# NCU03018 (Small nucleolar ribonucleoprotein complex subunit) in Neurospora crassa [Q7SGZ8]

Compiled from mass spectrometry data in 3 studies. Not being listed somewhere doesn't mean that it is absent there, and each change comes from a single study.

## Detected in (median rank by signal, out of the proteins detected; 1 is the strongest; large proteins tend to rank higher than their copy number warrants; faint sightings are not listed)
  conidia: no. 1800 of 3600 (1 study)
  mycelium: no. 2000 of 3600 (1 study)
  cultured cells: no. 1900 of 3200 (2 studies, 1400 to 2500)